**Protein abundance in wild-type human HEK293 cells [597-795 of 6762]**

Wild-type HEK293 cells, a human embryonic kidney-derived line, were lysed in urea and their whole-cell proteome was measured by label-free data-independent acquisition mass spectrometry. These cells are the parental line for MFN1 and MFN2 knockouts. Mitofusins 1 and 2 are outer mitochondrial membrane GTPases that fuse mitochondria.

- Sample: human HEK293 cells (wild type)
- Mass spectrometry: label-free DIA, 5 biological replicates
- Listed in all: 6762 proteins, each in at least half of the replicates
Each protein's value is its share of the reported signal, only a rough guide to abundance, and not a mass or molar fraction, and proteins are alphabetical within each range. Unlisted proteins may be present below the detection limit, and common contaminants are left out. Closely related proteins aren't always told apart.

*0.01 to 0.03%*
- AARS1 [P49588]
- ACAA2 [P42765]
- ACIN1 [Q9UKV3]
- ACO2 [Q99798]
- ACTR1A [P61163]
- ADAR [P55265]
- ADISSP [Q9GZN8]
- ADSL [P30566]
- ALDH2 [P05091]
- ALDH7A1 [P49419]
- ALDOC [P09972]
- ANXA5 [P08758]
- ANXA6 [P08133]
- AP2S1 [P53680]
- ARL6IP4 [Q66PJ3]
- ARPC5 [O15511]
- ATAD3A [Q9NVI7]
- ATG4B [Q9Y4P1]
- ATP1B1 [P05026]
- ATP6V1A [P38606]
- BAG2 [O95816]
- BCAP31 [P51572]
- BCKDHB [P21953]
- BTF3 [P20290]
- CACYBP [Q9HB71]
- CAND1 [Q86VP6]
- CAP1 [Q01518]
- CAPZB [P47756]
- CARS1 [P49589]
- CDK4 [P11802]
- CELF1 [Q92879]
- CENPV [Q7Z7K6]
- CHCHD2 [Q9Y6H1]
- CHCHD3 [Q9NX63]
- CHMP4B [Q9H444]
- COPA [P53621]
- CORO1C [Q9ULV4]
- COX6C [P09669]
- CPNE1 [Q99829]
- CPNE3 [O75131]
- CSNK2A1 [P68400]
- CTSD [P07339]
- CUTA [O60888]
- CYC1 [P08574]
- DCTPP1 [Q9H773]
- DDAH1 [O94760]
- DDX1 [Q92499]
- DDX46 [Q7L014]
- DDX6 [P26196]
- DNAJC8 [O75937]
- DPY30 [Q9C005]
- DYNC1H1 [Q14204]
- DYNC1I2 [Q13409]
- ECHS1 [P30084]
- EDF1 [O60869]
- EIF3D [O15371]
- EIF3E [P60228]
- EIF3F [O00303]
- EIF3G [O75821]
- EIF3L [Q9Y262]
- EIF5B [O60841]
- ERLIN2 [O94905]
- EZR [P15311]
- FBXO22 [Q8NEZ5]
- FEN1 [P39748]
- FKBP3 [Q00688]
- GATD3 [P0DPI2]
- GCN1 [Q92616]
- GLOD4 [Q9HC38]
- GLRX3 [O76003]
- GLRX5 [Q86SX6]
- GNAI3 [P08754]
- GNB2 [P62879]
- GRIPAP1 [Q4V328]
- GTPBP4 [Q9BZE4]
- H1-10 [Q92522]
- HACD3 [Q9P035]
- HCFC1 [P51610]
- HDGF [P51858]
- HLA-A [P04439]
- HNRNPUL2 [Q1KMD3]
- HSPH1 [Q92598]
- IMMT [Q16891]
- IRS4 [O14654]
- JPT1 [Q9UK76]
- KDM1A [O60341]
- KPNA6 [O60684]
- KRT18 [P05783]
- LAMP2 [P13473]
- LAP3 [P28838]
- LARP1 [Q6PKG0]
- LMAN2 [Q12907]
- LRRC47 [Q8N1G4]
- LSM8 [O95777]
- LUC7L2 [Q9Y383]
- MARCKSL1 [P49006]
- MAT2A [P31153]
- MCM2 [P49736]
- ME2 [P23368]
- MRPL50 [Q8N5N7]
- MRTO4 [Q9UKD2]
- MTPN [P58546]
- MYDGF [Q969H8]
- NARS1 [O43776]
- NAT10 [Q9H0A0]
- NDUFA13 [Q9P0J0]
- NDUFS1 [P28331]
- NKTR [P30414]
- NOP56 [O00567]
- NOP58 [Q9Y2X3]
- NPEPPS [P55786]
- NSUN2 [Q08J23]
- NUP98 [P52948]
- PCGF1 [Q9BSM1]
- PFAS [O15067]
- PFKP [Q01813]
- PFN2 [P35080]
- PGAM5 [Q96HS1]
- PGLS [O95336]
- PHF5A [Q7RTV0]
- POLR2F [P61218]
- PPAT [Q06203]
- PPIH [O43447]
- PRDX5 [P30044]
- PRMT5 [O14744]
- PRPF40A [O75400]
- PRPS1 [P60891]
- PSMA3 [P25788]
- PSMB1 [P20618]
- PSMB4 [P28070]
- PSMB5 [P28074]
- PSMC1 [P62191]
- PSMC3 [P17980]
- PSMC4 [P43686]
- PSMD11 [O00231]
- PSMD14 [O00487]
- PTMA [P06454]
- PTPA [Q15257]
- RAB18 [Q9NP72]
- RAVER1 [Q8IY67]
- RBM17 [Q96I25]
- RBM25 [P49756]
- RCN1 [Q15293]
- RECQL [P46063]
- RNH1 [P13489]
- RPL37A [P61513]
- RPN2 [P04844]
- RPS15 [P62841]
- RPS29 [P62273]
- RRM1 [P23921]
- RRS1 [Q15050]
- SARS1 [P49591]
- SCP2 [P22307]
- SDHB [P21912]
- SEC23B [Q15437]
- SEPTIN2 [Q15019]
- SF3A3 [Q12874]
- SF3B1 [O75533]
- SF3B6 [Q9Y3B4]
- SLC25A1 [P53007]
- SLC25A13 [Q9UJS0]
- SMARCC1 [Q92922]
- SNRPA [P09012]
- SNRPC [P09234]
- SPTBN1 [Q01082]
- SRRT [Q9BXP5]
- SRSF10 [O75494]
- SRSF11 [Q05519]
- SSR1 [P43307]
- SSRP1 [Q08945]
- STRAP [Q9Y3F4]
- STT3A [P46977]
- SUB1 [P53999]
- SUCLG1 [P53597]
- SUMO1 [P63165]
- TCERG1 [O14776]
- THRAP3 [Q9Y2W1]
- TIMM8A [O60220]
- TLE3 [Q04726]
- TMEM109 [Q9BVC6]
- TMEM33 [P57088]
- TNPO1 [Q92973]
- TPD52L2 [O43399]
- TRA2B [P62995]
- TXNDC12 [O95881]
- TXNL1 [O43396]
- UBE2I [P63279]
- UQCRC2 [P22695]
- UQCRFS1 [P47985]
- UQCRH [P07919]
- USP14 [P54578]
- VAPA [Q9P0L0]
- VARS1 [P26640]
- WDR18 [Q9BV38]
- WDR43 [Q15061]
- WDR77 [Q9BQA1]
- XPO1 [O14980]
- ZFR [Q96KR1]
- ZNF326 [Q5BKZ1]